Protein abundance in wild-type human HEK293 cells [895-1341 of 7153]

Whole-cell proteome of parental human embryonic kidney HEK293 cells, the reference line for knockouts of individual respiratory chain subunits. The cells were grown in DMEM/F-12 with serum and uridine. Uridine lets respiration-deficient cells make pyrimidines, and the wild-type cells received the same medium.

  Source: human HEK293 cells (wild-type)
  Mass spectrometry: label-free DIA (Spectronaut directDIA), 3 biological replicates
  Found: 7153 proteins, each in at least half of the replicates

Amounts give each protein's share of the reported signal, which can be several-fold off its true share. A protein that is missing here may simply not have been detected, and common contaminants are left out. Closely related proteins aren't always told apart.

NRAS (GTPase NRas): 0.017%; G3BP1 (Ras GTPase-activating protein-binding protein 1): 0.017%; DNAJA1 (DnaJ homolog subfamily A member 1): 0.017%; RTRAF (RNA transcription, translation and transport factor protein): 0.017%; TSPAN3 (Tetraspanin-3): 0.017%; SNRPF (Small nuclear ribonucleoprotein F): 0.017%; LUC7L3 (Luc7-like protein 3): 0.017%; MRPL17 (Large ribosomal subunit protein bL17m): 0.017%; UTP18 (U3 small nucleolar RNA-associated protein 18 homolog): 0.017%; EIF2S2 (Eukaryotic translation initiation factor 2 subunit 2): 0.017%; DSP (Desmoplakin): 0.017%; ZSWIM8 (Zinc finger SWIM domain-containing protein 8): 0.017%; WDR36 (WD repeat-containing protein 36): 0.017%; RPL36 (Large ribosomal subunit protein eL36): 0.017%; FDXR (NADPH:adrenodoxin oxidoreductase, mitochondrial): 0.017%; TMX3 (Protein disulfide-isomerase TMX3): 0.017%; TSN (Translin): 0.017%; HNRNPUL1 (Heterogeneous nuclear ribonucleoprotein U-like protein 1): 0.017%; HCFC1 (Host cell factor 1): 0.017%; PSMD7 (26S proteasome non-ATPase regulatory subunit 7): 0.017%; FLOT1 (Flotillin-1): 0.017%; KIF1A (Kinesin-like protein KIF1A): 0.017%; SYNE1 (Nesprin-1): 0.017%.
QKI (KH domain-containing RNA-binding protein QKI): 0.016%; HAGH (Hydroxyacylglutathione hydrolase, mitochondrial): 0.016%; NDUFA8 (NADH dehydrogenase [ubiquinone] 1 alpha subcomplex subunit 8): 0.016%; RPS24 (Small ribosomal subunit protein eS24): 0.016%; TTLL12 (Tubulin--tyrosine ligase-like protein 12): 0.016%; NUP107 (Nuclear pore complex protein Nup107): 0.016%; POLRMT (DNA-directed RNA polymerase, mitochondrial): 0.016%; EDC4 (Enhancer of mRNA-decapping protein 4): 0.016%; GTF2I (General transcription factor II-I): 0.016%; NDUFAF3 (NADH dehydrogenase [ubiquinone] 1 alpha subcomplex assembly factor 3): 0.016%; TMED10 (Transmembrane emp24 domain-containing protein 10): 0.016%; SAMM50 (Sorting and assembly machinery component 50 homolog): 0.016%; PWP2 (Periodic tryptophan protein 2 homolog): 0.016%; RBM25 (RNA-binding protein 25): 0.016%; GNAS (Guanine nucleotide-binding protein G(s) subunit alpha isoforms XLas): 0.016%; SMC3 (Structural maintenance of chromosomes protein 3): 0.016%; PSMC6 (26S proteasome regulatory subunit 10B): 0.016%; MRPL50 (Large ribosomal subunit protein mL50): 0.016%; FARSB (Phenylalanine--tRNA ligase beta subunit): 0.016%; DYNC1LI1 (Cytoplasmic dynein 1 light intermediate chain 1): 0.016%; SNW1 (SNW domain-containing protein 1): 0.016%; NDUFA2 (NADH dehydrogenase [ubiquinone] 1 alpha subcomplex subunit 2): 0.016%; NEDD8 (Ubiquitin-like protein NEDD8): 0.016%.
IDI1 (Isopentenyl-diphosphate Delta-isomerase 1): 0.016%; SF3B4 (Splicing factor 3B subunit 4): 0.016%; PSMD13 (26S proteasome non-ATPase regulatory subunit 13): 0.016%; MDC1 (Mediator of DNA damage checkpoint protein 1): 0.016%; SNX3 (Sorting nexin-3): 0.016%; NUDT21 (Cleavage and polyadenylation specificity factor subunit 5): 0.016%; DYNLRB1 (Dynein light chain roadblock-type 1): 0.016%; MAT2B (Methionine adenosyltransferase 2 subunit beta): 0.016%; MCM2 (DNA replication licensing factor MCM2): 0.016%; CPSF6 (Cleavage and polyadenylation specificity factor subunit 6): 0.016%; ALDH1A2 (Retinal dehydrogenase 2): 0.016%; VPS26A (Vacuolar protein sorting-associated protein 26A): 0.016%; RPL34 (Large ribosomal subunit protein eL34): 0.016%; ADAR (Double-stranded RNA-specific adenosine deaminase): 0.016%; MAP1LC3B2/MAP1LC3B (Microtubule-associated protein 1 light chain 3 beta 2): 0.016%; PGRMC2 (Membrane-associated progesterone receptor component 2): 0.016%; TP53 (Cellular tumor antigen p53): 0.016%; NUP50 (Nuclear pore complex protein Nup50): 0.016%; DUT (Deoxyuridine 5'-triphosphate nucleotidohydrolase, mitochondrial): 0.016%; AHNAK (Neuroblast differentiation-associated protein AHNAK): 0.016%; EIF3H (Eukaryotic translation initiation factor 3 subunit H): 0.016%; RPL39/RPL39P5 (Large ribosomal subunit protein eL39): 0.016%; ATP5IF1 (ATPase inhibitor, mitochondrial): 0.016%.
RPA3 (Replication protein A 14 kDa subunit): 0.016%; CTPS1 (CTP synthase 1): 0.016%; CCDC124 (Coiled-coil domain-containing protein 124): 0.016%; XAB2 (Pre-mRNA-splicing factor SYF1): 0.016%; DAP3 (Small ribosomal subunit protein mS29): 0.016%; ATP6V1G1 (V-type proton ATPase subunit G 1): 0.016%; MRPL46 (Large ribosomal subunit protein mL46): 0.016%; RAB18 (Ras-related protein Rab-18): 0.016%; KRR1 (KRR1 small subunit processome component homolog): 0.016%; COPS3 (COP9 signalosome complex subunit 3): 0.016%; ALDH9A1 (4-trimethylaminobutyraldehyde dehydrogenase): 0.016%; XRCC1 (DNA repair protein XRCC1): 0.015%; ACOT1 (Acyl-coenzyme A thioesterase 1): 0.015%; LUC7L2 (Putative RNA-binding protein Luc7-like 2): 0.015%; DNAJB1 (DnaJ homolog subfamily B member 1): 0.015%; SEPTIN9 (Septin-9): 0.015%; MRPS22 (Small ribosomal subunit protein mS22): 0.015%; BLTP3A (Bridge-like lipid transfer protein family member 3A): 0.015%; HLA-C (HLA class I histocompatibility antigen, C alpha chain): 0.015%; DDAH1 (N(G),N(G)-dimethylarginine dimethylaminohydrolase 1): 0.015%; PRPS1 (Ribose-phosphate pyrophosphokinase 1): 0.015%; PTCD3 (Small ribosomal subunit protein mS39): 0.015%; CBR3 (Carbonyl reductase [NADPH] 3): 0.015%.
CHMP4B (Charged multivesicular body protein 4b): 0.015%; MNAT1 (CDK-activating kinase assembly factor MAT1): 0.015%; NDUFA9 (NADH dehydrogenase [ubiquinone] 1 alpha subcomplex subunit 9, mitochondrial): 0.015%; NHERF1 (Na(+)/H(+) exchange regulatory cofactor NHE-RF1): 0.015%; G6PD (Glucose-6-phosphate 1-dehydrogenase): 0.015%; SAR1B (Small COPII coat GTPase SAR1B): 0.015%; NTPCR (Cancer-related nucleoside-triphosphatase): 0.015%; MRPL43 (Large ribosomal subunit protein mL43): 0.015%; PMPCA (Mitochondrial-processing peptidase subunit alpha): 0.015%; EIF5 (Eukaryotic translation initiation factor 5): 0.015%; RAD50 (DNA repair protein RAD50): 0.015%; GNB1 (Guanine nucleotide-binding protein G(I)/G(S)/G(T) subunit beta-1): 0.015%; NAPA (Alpha-soluble NSF attachment protein): 0.015%; PPA2 (Inorganic pyrophosphatase 2, mitochondrial): 0.015%; NOMO3/NOMO2 (BOS complex subunit NOMO3): 0.015%; COA3 (Cytochrome c oxidase assembly factor 3 homolog, mitochondrial): 0.015%; AGPS (Alkyldihydroxyacetonephosphate synthase, peroxisomal): 0.015%; CKMT1A (Creatine kinase U-type, mitochondrial): 0.015%; TOMM34 (Mitochondrial import receptor subunit TOM34): 0.015%; DHX30 (ATP-dependent RNA helicase DHX30): 0.015%; NDUFS7 (NADH dehydrogenase [ubiquinone] iron-sulfur protein 7, mitochondrial): 0.015%; DNM1L (Dynamin-1-like protein): 0.015%; LETM1 (Mitochondrial proton/calcium exchanger protein): 0.015%.
UCHL5 (Ubiquitin carboxyl-terminal hydrolase isozyme L5): 0.015%; SEPTIN7 (Septin-7): 0.015%; ANXA11 (Annexin A11): 0.015%; UPF1 (Regulator of nonsense transcripts 1): 0.015%; GMPPB (Mannose-1-phosphate guanylyltransferase catalytic subunit beta): 0.015%; CSDE1 (Cold shock domain-containing protein E1): 0.015%; SRSF4 (Serine/arginine-rich splicing factor 4): 0.015%; CSTF2 (Cleavage stimulation factor subunit 2): 0.015%; DYNC1I2 (Cytoplasmic dynein 1 intermediate chain 2): 0.015%; ATAD3B (ATPase family AAA domain-containing protein 3B): 0.015%; TIMM9 (Mitochondrial import inner membrane translocase subunit Tim9): 0.015%; AK4 (Adenylate kinase 4, mitochondrial): 0.015%; POLR2C (DNA-directed RNA polymerase II subunit RPB3): 0.015%; NDRG1 (Protein NDRG1): 0.015%; MRPL45 (Large ribosomal subunit protein mL45): 0.015%; RPS29 (Small ribosomal subunit protein uS14): 0.015%; TNPO1 (Transportin-1): 0.015%; FKBP8 (Peptidyl-prolyl cis-trans isomerase FKBP8): 0.015%; SLC16A1 (Monocarboxylate transporter 1): 0.015%; UQCC2 (Ubiquinol-cytochrome c reductase complex assembly factor 2): 0.015%; WARS1 (Tryptophan--tRNA ligase, cytoplasmic): 0.015%; CHCHD2 (Coiled-coil-helix-coiled-coil-helix domain-containing protein 2): 0.015%; CAPRIN1 (Caprin-1): 0.015%.
SEC61G (Protein transport protein Sec61 subunit gamma): 0.015%; CSNK2B (Casein kinase II subunit beta): 0.015%; EIF2S3 (Eukaryotic translation initiation factor 2 subunit 3): 0.015%; PSMB4 (Proteasome subunit beta type-4): 0.015%; CTBP1 (C-terminal-binding protein 1): 0.015%; PPAT (Amidophosphoribosyltransferase): 0.015%; SSR4 (Translocon-associated protein subunit delta): 0.014%; RAC2 (Ras-related C3 botulinum toxin substrate 2): 0.014%; ARMT1 (Damage-control phosphatase ARMT1): 0.014%; FLOT2 (Flotillin-2): 0.014%; RAB9A (Ras-related protein Rab-9A): 0.014%; TLN1 (Talin-1): 0.014%; GLS (Glutaminase kidney isoform, mitochondrial): 0.014%; SUPT6H (Transcription elongation factor SPT6): 0.014%; POLR1C (DNA-directed RNA polymerases I and III subunit RPAC1): 0.014%; UBE2D2 (Ubiquitin-conjugating enzyme E2 D2): 0.014%; CDC42 (Cell division control protein 42 homolog): 0.014%; ATXN2L (Ataxin-2-like protein): 0.014%; ITGB1 (Integrin beta-1): 0.014%; DNAJA3 (DnaJ homolog subfamily A member 3, mitochondrial): 0.014%; FDPS (Farnesyl pyrophosphate synthase): 0.014%; DKC1 (H/ACA ribonucleoprotein complex subunit DKC1): 0.014%; CXADR (Coxsackievirus and adenovirus receptor): 0.014%.
VPS35 (Vacuolar protein sorting-associated protein 35): 0.014%; SUGP2 (SURP and G-patch domain-containing protein 2): 0.014%; EDF1 (Endothelial differentiation-related factor 1): 0.014%; LIN7C (Protein lin-7 homolog C): 0.014%; POLDIP3 (Polymerase delta-interacting protein 3): 0.014%; SET (Protein SET): 0.014%; CYP51A1 (Lanosterol 14-alpha demethylase): 0.014%; SRP68 (Signal recognition particle subunit SRP68): 0.014%; AP1B1 (AP-1 complex subunit beta-1): 0.014%; LIN7A (Protein lin-7 homolog A): 0.014%; MTPN (Myotrophin): 0.014%; RAD23A (UV excision repair protein RAD23 homolog A): 0.014%; CEPT1 (Choline/ethanolaminephosphotransferase 1): 0.014%; TIMELESS (Protein timeless homolog): 0.014%; STIM1 (Stromal interaction molecule 1): 0.014%; NNT (NAD(P) transhydrogenase, mitochondrial): 0.014%; GSR (Glutathione reductase, mitochondrial): 0.014%; PSMA6 (Proteasome subunit alpha type-6): 0.014%; NDUFS1 (NADH-ubiquinone oxidoreductase 75 kDa subunit, mitochondrial): 0.014%; GTF3C1 (General transcription factor 3C polypeptide 1): 0.014%; IPO7 (Importin-7): 0.014%; GSPT2 (Eukaryotic peptide chain release factor GTP-binding subunit ERF3B): 0.014%; DSG2 (Desmoglein-2): 0.014%.
NUP210 (Nuclear pore membrane glycoprotein 210): 0.014%; AIP (AH receptor-interacting protein): 0.014%; PSMD8 (26S proteasome non-ATPase regulatory subunit 8): 0.014%; NDUFAF4 (NADH dehydrogenase [ubiquinone] 1 alpha subcomplex assembly factor 4): 0.014%; DDRGK1 (DDRGK domain-containing protein 1): 0.014%; DDX56 (Probable ATP-dependent RNA helicase DDX56): 0.014%; EXOSC10 (Exosome complex component 10): 0.014%; EMC2 (ER membrane protein complex subunit 2): 0.014%; GALK1 (Galactokinase): 0.014%; MYH11 (Myosin-11): 0.014%; DNTTIP2 (Deoxynucleotidyltransferase terminal-interacting protein 2): 0.014%; DYNLL1 (Dynein light chain 1, cytoplasmic): 0.014%; MRPL49 (Large ribosomal subunit protein mL49): 0.014%; PSMD6 (26S proteasome non-ATPase regulatory subunit 6): 0.014%; SPAG9 (C-Jun-amino-terminal kinase-interacting protein 4): 0.014%; DNASE2 (Deoxyribonuclease-2-alpha): 0.014%; TECR (Very-long-chain enoyl-CoA reductase): 0.014%; COPB2 (Coatomer subunit beta'): 0.014%; PSMD2 (26S proteasome non-ATPase regulatory subunit 2): 0.014%; IPO4 (Importin-4): 0.014%; WASHC2C (WASH complex subunit 2C): 0.014%; SF3B6 (Splicing factor 3B subunit 6): 0.014%; PGLS (6-phosphogluconolactonase): 0.014%.
PSMD14 (26S proteasome non-ATPase regulatory subunit 14): 0.014%; UFM1 (Ubiquitin-fold modifier 1): 0.014%; ZFR (Zinc finger RNA-binding protein): 0.014%; EIF3D (Eukaryotic translation initiation factor 3 subunit D): 0.014%; SLC25A24 (Mitochondrial adenyl nucleotide antiporter SLC25A24): 0.014%; ECI2 (Enoyl-CoA delta isomerase 2): 0.014%; DPM1 (Dolichol-phosphate mannosyltransferase subunit 1): 0.014%; PRRC2C (Protein PRRC2C): 0.014%; PSMB1 (Proteasome subunit beta type-1): 0.014%; PSMF1 (Proteasome inhibitor PI31 subunit): 0.014%; NOC2L (Nucleolar complex protein 2 homolog): 0.014%; GFM2 (Ribosome-releasing factor 2, mitochondrial): 0.014%; GSPT1 (Eukaryotic peptide chain release factor GTP-binding subunit ERF3A): 0.014%; IMP3 (U3 small nucleolar ribonucleoprotein protein IMP3): 0.013%; EPPK1 (Epiplakin): 0.013%; NUP43 (Nucleoporin Nup43): 0.013%; TST (Thiosulfate sulfurtransferase): 0.013%; NMT1 (Glycylpeptide N-tetradecanoyltransferase 1): 0.013%; CCDC22 (Coiled-coil domain-containing protein 22): 0.013%; MTDH (Protein LYRIC): 0.013%; POLR2E (DNA-directed RNA polymerases I, II, and III subunit RPABC1): 0.013%; FAM162A (Protein FAM162A): 0.013%; MRPS31 (Small ribosomal subunit protein mS31): 0.013%.
PDK3 ([Pyruvate dehydrogenase (acetyl-transferring)] kinase isozyme 3, mitochondrial): 0.013%; RTN3 (Reticulon-3): 0.013%; FH (Fumarate hydratase, mitochondrial): 0.013%; RBM42 (RNA-binding protein 42): 0.013%; CIAPIN1 (Anamorsin): 0.013%; SH3GL2 (Endophilin-A1): 0.013%; HIBCH (3-hydroxyisobutyryl-CoA hydrolase, mitochondrial): 0.013%; CMC2 (COX assembly mitochondrial protein 2 homolog): 0.013%; LAP3 (Cytosol aminopeptidase): 0.013%; USF2 (Upstream stimulatory factor 2): 0.013%; ALDH5A1 (Succinate-semialdehyde dehydrogenase, mitochondrial): 0.013%; WBP11 (WW domain-binding protein 11): 0.013%; AATF (Protein AATF): 0.013%; USP9X (Ubiquitin carboxyl-terminal hydrolase 9X): 0.013%; NUP88 (Nuclear pore complex protein Nup88): 0.013%; DBI (Acyl-CoA-binding protein): 0.013%; DCAKD (Dephospho-CoA kinase domain-containing protein): 0.013%; RBM28 (RNA-binding protein 28): 0.013%; HDHD5 (Haloacid dehalogenase-like hydrolase domain-containing 5): 0.013%; CD2AP (CD2-associated protein): 0.013%; YARS2 (Tyrosine--tRNA ligase, mitochondrial): 0.013%; SRPK1 (SRSF protein kinase 1): 0.013%; TMCO1 (Calcium load-activated calcium channel): 0.013%.
BAZ1B (Tyrosine-protein kinase BAZ1B): 0.013%; ATP6V1A (V-type proton ATPase catalytic subunit A): 0.013%; NDUFA10 (NADH dehydrogenase [ubiquinone] 1 alpha subcomplex subunit 10, mitochondrial): 0.013%; SRP54 (Signal recognition particle subunit SRP54): 0.013%; EIF1B (Eukaryotic translation initiation factor 1b): 0.013%; ENAH (Protein enabled homolog): 0.013%; VAPB (Vesicle-associated membrane protein-associated protein B/C): 0.013%; TPD52 (Tumor protein D52): 0.013%; MRPS9 (Small ribosomal subunit protein uS9m): 0.013%; LSM14A (Protein LSM14 homolog A): 0.013%; ZMPSTE24 (CAAX prenyl protease 1 homolog): 0.013%; SARS2 (Serine--tRNA ligase, mitochondrial): 0.013%; IDE (Insulin-degrading enzyme): 0.013%; AKR1A1 (Aldo-keto reductase family 1 member A1): 0.013%; TFG (Protein TFG): 0.013%; MRPL9 (Large ribosomal subunit protein bL9m): 0.013%; THOC1 (THO complex subunit 1): 0.013%; SRSF11 (Serine/arginine-rich splicing factor 11): 0.013%; CLPTM1 (Putative lipid scramblase CLPTM1): 0.013%; TPD52L2 (Tumor protein D54): 0.013%; PPM1G (Protein phosphatase 1G): 0.013%; RIF1 (Telomere-associated protein RIF1): 0.013%; GFM1 (Elongation factor G, mitochondrial): 0.013%.
MTX1 (Metaxin-1): 0.013%; CPD (Carboxypeptidase D): 0.013%; ZC3H11A (Zinc finger CCCH domain-containing protein 11A): 0.013%; CENPV (Centromere protein V): 0.013%; ARL6IP5 (PRA1 family protein 3): 0.013%; LSM6 (U6 snRNA-associated Sm-like protein LSm6): 0.013%; RBM10 (RNA-binding protein 10): 0.013%; MRPS7 (Small ribosomal subunit protein uS7m): 0.012%; ECI1 (Enoyl-CoA delta isomerase 1, mitochondrial): 0.012%; CHERP (Calcium homeostasis endoplasmic reticulum protein): 0.012%; SEPTIN2 (Septin-2): 0.012%; SLC12A2 (Solute carrier family 12 member 2): 0.012%; TARS2 (Threonine--tRNA ligase, mitochondrial): 0.012%; OTUB1 (Ubiquitin thioesterase OTUB1): 0.012%; HSPA1L (Heat shock 70 kDa protein 1-like): 0.012%; CD2BP2 (CD2 antigen cytoplasmic tail-binding protein 2): 0.012%; HSPA4L (Heat shock 70 kDa protein 4L): 0.012%; PFDN6 (Prefoldin subunit 6): 0.012%; SMC4 (Structural maintenance of chromosomes protein 4): 0.012%; VAMP3 (Vesicle-associated membrane protein 3): 0.012%; ELAC2 (Zinc phosphodiesterase ELAC protein 2): 0.012%; PNO1 (RNA-binding protein PNO1): 0.012%; PRKAR2A (cAMP-dependent protein kinase type II-alpha regulatory subunit): 0.012%.
TMED5 (Transmembrane emp24 domain-containing protein 5): 0.012%; SNRPD1 (Small nuclear ribonucleoprotein Sm D1): 0.012%; EPHX1 (Epoxide hydrolase 1): 0.012%; KPNA3 (Importin subunit alpha-4): 0.012%; CRYZ (Quinone oxidoreductase): 0.012%; TOMM7 (Mitochondrial import receptor subunit TOM7 homolog): 0.012%; ATP1B1 (Sodium/potassium-transporting ATPase subunit beta-1): 0.012%; PSMB5 (Proteasome subunit beta type-5): 0.012%; SCAMP3 (Secretory carrier-associated membrane protein 3): 0.012%; NAT10 (RNA cytidine acetyltransferase): 0.012%; SARS1 (Serine--tRNA ligase, cytoplasmic): 0.012%; ACTR2 (Actin-related protein 2): 0.012%; GFPT1 (Glutamine--fructose-6-phosphate aminotransferase [isomerizing] 1): 0.012%; UFL1 (E3 UFM1-protein ligase 1): 0.012%; TXNDC17 (Thioredoxin domain-containing protein 17): 0.012%; PAK2 (Serine/threonine-protein kinase PAK 2): 0.012%; DDX46 (Probable ATP-dependent RNA helicase DDX46): 0.012%; AIMP2 (Aminoacyl tRNA synthase complex-interacting multifunctional protein 2): 0.012%; TRMT10C (tRNA methyltransferase 10 homolog C): 0.012%; RALA (Ras-related protein Ral-A): 0.012%; SEC63 (Translocation protein SEC63 homolog): 0.012%; FKBP2 (Peptidyl-prolyl cis-trans isomerase FKBP2): 0.012%; MTHFR (Methylenetetrahydrofolate reductase (NADPH)): 0.012%.
MTX2 (Metaxin-2): 0.012%; CPSF1 (Cleavage and polyadenylation specificity factor subunit 1): 0.012%; THOC6 (THO complex subunit 6): 0.012%; GNA11 (Guanine nucleotide-binding protein subunit alpha-11): 0.012%; XPO5 (Exportin-5): 0.012%; NANS (N-acetylneuraminate-9-phosphate synthase): 0.012%; UTP14A (U3 small nucleolar RNA-associated protein 14 homolog A): 0.012%; CEBPZ (CCAAT/enhancer-binding protein zeta): 0.012%; CNPY2 (Protein canopy homolog 2): 0.012%; SAR1A (Small COPII coat GTPase SAR1A): 0.012%; SCD (Stearoyl-CoA desaturase): 0.012%; EIF4G2 (Eukaryotic translation initiation factor 4 gamma 2): 0.012%; SPCS1 (Signal peptidase complex subunit 1): 0.012%; SKIC8 (Superkiller complex protein 8): 0.012%; PM20D2 (Xaa-Arg dipeptidase): 0.012%; DRG1 (Developmentally-regulated GTP-binding protein 1): 0.012%; HMOX2 (Heme oxygenase 2): 0.012%; ARPC4 (Actin-related protein 2/3 complex subunit 4): 0.012%; TOR1AIP1 (Torsin-1A-interacting protein 1): 0.012%; CLPP (ATP-dependent Clp protease proteolytic subunit, mitochondrial): 0.012%; NUP153 (Nuclear pore complex protein Nup153): 0.012%; COIL (Coilin): 0.012%; MPST (3-mercaptopyruvate sulfurtransferase): 0.012%.
NKRF (NF-kappa-B-repressing factor): 0.012%; ERLIN2 (Erlin-2): 0.012%; UTP3 (Something about silencing protein 10): 0.012%; ARF4 (ADP-ribosylation factor 4): 0.012%; LANCL1 (Glutathione S-transferase LANCL1): 0.012%; TBL3 (Transducin beta-like protein 3): 0.012%; DNAJA2 (DnaJ homolog subfamily A member 2): 0.012%; MRPS16 (Small ribosomal subunit protein bS16m): 0.012%; VRK1 (Serine/threonine-protein kinase VRK1): 0.012%; RPRD1A (Regulation of nuclear pre-mRNA domain-containing protein 1A): 0.012%; SGTA (Small glutamine-rich tetratricopeptide repeat-containing protein alpha): 0.012%; SNX5 (Sorting nexin-5): 0.012%; ISOC1 (Isochorismatase domain-containing protein 1): 0.012%; BRIX1 (Ribosome biogenesis protein BRX1 homolog): 0.012%; LAMTOR1 (Ragulator complex protein LAMTOR1): 0.012%; AARS2 (Alanine--tRNA ligase, mitochondrial): 0.012%; RANBP2 (E3 SUMO-protein ligase RanBP2): 0.012%; CLPB (Mitochondrial disaggregase): 0.012%; DDX54 (ATP-dependent RNA helicase DDX54): 0.012%; DENR (Density-regulated protein): 0.012%; HSD17B12 (Very-long-chain 3-oxoacyl-CoA reductase): 0.012%; ATP2B1 (Plasma membrane calcium-transporting ATPase 1): 0.012%; MRPL41 (Large ribosomal subunit protein mL41): 0.012%.
CKAP5 (Cytoskeleton-associated protein 5): 0.012%; PCYOX1 (Prenylcysteine oxidase 1): 0.012%; CBX5 (Chromobox protein homolog 5): 0.012%; PPT1 (Palmitoyl-protein thioesterase 1): 0.012%; JUP (Junction plakoglobin): 0.012%; MRPL24 (Large ribosomal subunit protein uL24m): 0.012%; RALGAPB (Ral GTPase-activating protein subunit beta): 0.012%; PPP2R2A (Serine/threonine-protein phosphatase 2A 55 kDa regulatory subunit B alpha isoform): 0.012%; RPA1 (Replication protein A 70 kDa DNA-binding subunit): 0.011%; USP39 (Ubiquitin carboxyl-terminal hydrolase 39): 0.011%; PAIP1 (Polyadenylate-binding protein-interacting protein 1): 0.011%; PSPC1 (Paraspeckle component 1): 0.011%; MSH6 (DNA mismatch repair protein Msh6): 0.011%; PALS2 (Protein PALS2): 0.011%; SNX1 (Sorting nexin-1): 0.011%; SLK (STE20-like serine/threonine-protein kinase): 0.011%; NUP62 (Nuclear pore glycoprotein p62): 0.011%; UBXN1 (UBX domain-containing protein 1): 0.011%; RBM17 (Splicing factor 45): 0.011%; ALDH2 (Aldehyde dehydrogenase, mitochondrial): 0.011%; NAA10 (N-alpha-acetyltransferase 10): 0.011%; RGPD8 (RANBP2-like and GRIP domain-containing protein 8): 0.011%; BLVRB (Flavin reductase (NADPH)): 0.011%.
ERLIN1 (Erlin-1): 0.011%; TTC1 (Tetratricopeptide repeat protein 1): 0.011%; ARCN1 (Coatomer subunit delta): 0.011%; CNN3 (Calponin-3): 0.011%; SCRIB (Protein scribble homolog): 0.011%; NUP205 (Nuclear pore complex protein Nup205): 0.011%; NUP98 (Nuclear pore complex protein Nup98-Nup96): 0.011%; CSTF2T (Cleavage stimulation factor subunit 2 tau variant): 0.011%; SEC31A (Protein transport protein Sec31A): 0.011%; IRGQ (Immunity-related GTPase family Q protein): 0.011%; NUP155 (Nuclear pore complex protein Nup155): 0.011%; FAHD1 (Oxaloacetate tautomerase FAHD1, mitochondrial): 0.011%; AK3 (GTP:AMP phosphotransferase AK3, mitochondrial): 0.011%; SF1 (Splicing factor 1): 0.011%; APP (Amyloid-beta precursor protein): 0.011%; RBM4 (RNA-binding protein 4): 0.011%; BYSL (Bystin): 0.011%; SYPL1 (Synaptophysin-like protein 1): 0.011%; ADSL (Adenylosuccinate lyase): 0.011%; ABCE1 (ATP-binding cassette sub-family E member 1): 0.011%; MESD (LRP chaperone MESD): 0.011%; SLC29A1 (Equilibrative nucleoside transporter 1): 0.011%; ATP5MF (ATP synthase F(0) complex subunit f, mitochondrial): 0.011%.
ALDH3A2 (Aldehyde dehydrogenase family 3 member A2): 0.011%; NDUFB3 (NADH dehydrogenase [ubiquinone] 1 beta subcomplex subunit 3): 0.011%; MRPL40 (Large ribosomal subunit protein mL40): 0.011%; NUMA1 (Nuclear mitotic apparatus protein 1): 0.011%; POLR2A (DNA-directed RNA polymerase II subunit RPB1): 0.011%; AAAS (Aladin): 0.011%; PLOD1 (Procollagen-lysine,2-oxoglutarate 5-dioxygenase 1): 0.011%; SNAP23 (Synaptosomal-associated protein 23): 0.011%; CLINT1 (Clathrin interactor 1): 0.011%; PRKAA1 (5'-AMP-activated protein kinase catalytic subunit alpha-1): 0.011%; COPZ1 (Coatomer subunit zeta-1): 0.011%; CDH2 (Cadherin-2): 0.011%; ZC3H15 (Zinc finger CCCH domain-containing protein 15): 0.011%; TIAL1 (Nucleolysin TIAR): 0.011%; S100A10 (Protein S100-A10): 0.011%; NHP2 (H/ACA ribonucleoprotein complex subunit 2): 0.011%; MRPS15 (Small ribosomal subunit protein uS15m): 0.011%; STAU1 (Double-stranded RNA-binding protein Staufen homolog 1): 0.011%; CD63 (CD63 antigen): 0.011%; ANXA7 (Annexin A7): 0.011%; RPRD1B (Regulation of nuclear pre-mRNA domain-containing protein 1B): 0.011%; POLR2F (DNA-directed RNA polymerases I, II, and III subunit RPABC2): 0.011%; HDAC2 (Histone deacetylase 2): 0.011%.
HUWE1 (E3 ubiquitin-protein ligase HUWE1): 0.011%; PRPF40A (Pre-mRNA-processing factor 40 homolog A): 0.011%; GTPBP1 (GTP-binding protein 1): 0.011%; MRPL37 (Large ribosomal subunit protein mL37): 0.011%; IMP4 (U3 small nucleolar ribonucleoprotein protein IMP4): 0.011%; NOP53 (Ribosome biogenesis protein NOP53): 0.011%; CHD3 (Chromodomain-helicase-DNA-binding protein 3): 0.011%; AKR7L (Aflatoxin B1 aldehyde reductase member 4): 0.011%; ENSA (Alpha-endosulfine): 0.011%; PREP (Prolyl endopeptidase): 0.011%.